## Mus musculus Cell cycle checkpoint protein RAD1 (Rad1)

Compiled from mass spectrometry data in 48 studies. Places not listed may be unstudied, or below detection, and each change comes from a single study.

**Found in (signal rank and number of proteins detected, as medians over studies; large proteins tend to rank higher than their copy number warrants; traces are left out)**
somites	rank 2600 of 7800 (1 study)
neural progenitor cells	rank 2500 of 6300 (1 study)
mIMCD3 cells	rank 2500 of 5500 (1 study)
N9 microglia	rank 2800 of 6300 (1 study)
anterior presomitic mesoderm	rank 3500 of 7800 (1 study)
marginal zone B cells	rank 2800 of 4900 (1 study)
splenic marginal zone B cells	rank 2800 of 4900 (1 study)
E0771 cells	rank 3100 of 6000 (1 study)
BV-2 cells	rank 3700 of 8100 (1 study)
MH22a cells	rank 3400 of 6300 (1 study)
spleen	rank 4100 of 8800 (2 studies, 3200 to 5000)
microglia	rank 3800 of 7400 (3 studies, 3500 to 4400)
naive CD4+ T cells	rank 3000 of 4500 (1 study)
CD8+ T cells	rank 3800 of 6800 (5 studies, 3000 to 4600)
NSC-34 cells	rank 3700 of 6300 (1 study)
CD4+ T cells	rank 4000 of 7200 (2 studies, 3500 to 4500)
posterior presomitic mesoderm	rank 4300 of 7800 (1 study)
testis	rank 4600 of 8600 (3 studies)
B cells	rank 3900 of 6000 (1 study)
activated B cells	rank 4400 of 7800 (2 studies, 4100 to 4700)
spermatocytes	rank 4200 of 7000 (1 study)
T cells	rank 4400 of 7400 (1 study)
spleen B cells	rank 3700 of 5300 (1 study)
Th2 cells	rank 4400 of 7200 (1 study)
spinal cord macrophages	rank 4700 of 8400 (1 study)
cortical astrocytes	rank 4200 of 6500 (1 study)
blood progenitor cells	rank 4700 of 8300 (1 study)
Ba/F3 cells	rank 4000 of 5700 (1 study)
spinal cord stem cell cultures	rank 4600 of 7700 (1 study)
lymph node T cells	rank 4500 of 7000 (1 study)
NIH-3T3 cells	rank 4500 of 6800 (2 studies, 4400 to 4500)
embryonic stem cells	rank 4600 of 7200 (6 studies, 2800 to 5200)
thymus	rank 5100 of 8000 (1 study)
brain	rank 5900 of 9900 (1 study)
fibroblasts	rank 5300 of 7900 (1 study)
Hepa 1-6 cells	rank 5400 of 7800 (1 study)
IMG microglial cells	rank 5600 of 8300 (1 study)

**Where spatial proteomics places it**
cytoplasm (UniProt gives nucleus)	liver

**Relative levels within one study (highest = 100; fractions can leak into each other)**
fractions of neural stem cells: cytosol 100, whole 46, nucleus 10

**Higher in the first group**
mouse embryonic fibroblasts and early iPSC colonies during reprogramming with Yamanaka factors | CYLD-deficient vs wild-type, day 4 of reprogramming | 1.5× (n=3)

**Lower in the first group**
splenic follicular B cells from mice, sorted and activated in culture with anti-IgM and IL-4 for 24 h | Myc knockout vs control | 2.4× (n=3)
CD19+ B cells sorted from lymph nodes of adult C57BL/6 mice | LPS and IL-4 (24 h) vs naive | 1.9× (n=3)
mouse embryonic fibroblasts and early iPSC colonies during reprogramming with Yamanaka factors | CYLD-deficient vs wild-type, day 3 of reprogramming | quantified only in WT day 3 (n=3)
mouse E14Tg2a embryonic stem cells | 2iL to serum/LIF for 7 days vs 2iL | 1.8× (n=3)
mouse embryonic stem cell-derived gastruloids | 96 h vs 0 h | quantified only in 0 h (n=3)
mouse embryonic stem cell-derived gastruloids | 120 h vs 0 h | quantified only in 0 h (n=3)
sorted male germ cells from mouse testis | early diplotene vs late pachytene spermatocytes | 1.8× (n=3)

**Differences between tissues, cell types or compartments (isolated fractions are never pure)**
mouse neural stem cells | nucleus vs cytosol | 8.6× lower (n=4)